## Gluconate dehydrogenase (gnd), Pseudomonas aeruginosa

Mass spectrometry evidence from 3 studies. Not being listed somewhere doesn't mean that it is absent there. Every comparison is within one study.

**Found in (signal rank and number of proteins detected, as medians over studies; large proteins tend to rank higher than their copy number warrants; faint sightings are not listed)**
- pellicle biofilm; #800 of 1800 (1 study)
- cultured cells; #1500 of 3500 (2 studies, 1300 to 1800)

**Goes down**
- nutrient-replete growth vs 48 h nitrogen starvation, in Pseudomonas aeruginosa UCBPP-PA14 cells in MOPS minimal medium: 5.2× (n=4)